== Probable ATP synthase 24 kDa subunit, mitochondrial (LOC107946977), Gossypium hirsutum ==

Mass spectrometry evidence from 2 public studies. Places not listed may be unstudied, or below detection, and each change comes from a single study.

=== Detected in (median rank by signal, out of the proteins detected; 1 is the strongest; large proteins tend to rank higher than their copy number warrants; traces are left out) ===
pollen: rank 320 of 810 (1 study)
mature pollen: rank 840 of 4400 (1 study)
pollen, binucleate microspore stage: rank 2000 of 4500 (1 study)
pollen, tetrad stage: rank 2400 of 4400 (1 study)
leaf: rank 2000 of 3000 (1 study)